# let-653 (Protein let-653) in Caenorhabditis elegans

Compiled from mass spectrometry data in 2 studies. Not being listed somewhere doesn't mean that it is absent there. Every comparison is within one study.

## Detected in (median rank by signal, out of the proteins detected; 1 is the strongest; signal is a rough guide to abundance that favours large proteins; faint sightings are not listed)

L4 larva; no. 2200 of 6000 (1 study)
whole body; no. 3300 of 5300 (1 study)

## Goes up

whole daf-2(e1370) mutant Caenorhabditis elegans larvae | L3 larvae (exiting dauer) vs dauer larvae | quantified only in L3 larva (n=3)